**HexCer 18:1;O2/26:5**

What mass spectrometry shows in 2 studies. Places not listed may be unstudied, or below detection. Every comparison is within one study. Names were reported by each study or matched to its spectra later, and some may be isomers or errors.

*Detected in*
basal ganglia (Mus musculus); 2 studies
cerebellum (Mus musculus); 2 studies
cerebral cortex (Mus musculus); 2 studies
hippocampus (Mus musculus); 2 studies
hypothalamus (Mus musculus); 2 studies
medulla (Mus musculus); 2 studies
midbrain (Mus musculus); 2 studies
olfactory bulb (Mus musculus); 2 studies
pons (Mus musculus); 2 studies
thalamus (Mus musculus); 2 studies

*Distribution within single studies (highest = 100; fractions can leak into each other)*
Mus musculus: hypothalamus 100, basal ganglia 95, cerebral cortex 90, thalamus 77, down to olfactory bulb 34

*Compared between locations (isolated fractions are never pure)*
cerebellum vs cerebral cortex, in brain regions of 92-week-old wild-type C57BL/6N mice: 2.1× lower (n=16)
olfactory bulb vs cerebral cortex, in brain regions of 92-week-old wild-type C57BL/6N mice: 2.5× lower (n=15)